Title: PHF3 PHD finger protein 3 in Sus scrofa [A0A287B6Q0]

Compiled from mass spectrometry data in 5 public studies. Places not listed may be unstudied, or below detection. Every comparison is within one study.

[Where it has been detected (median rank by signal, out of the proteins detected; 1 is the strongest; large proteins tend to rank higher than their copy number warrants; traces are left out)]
ileum  #1600 of 3300 (1 study)
endometrium  #3300 of 5100 (1 study)
pancreatic ductal organoids  #4300 of 8300 (1 study)
pituitary gland  #4000 of 6400 (1 study)
pancreas  #4600 of 6900 (1 study)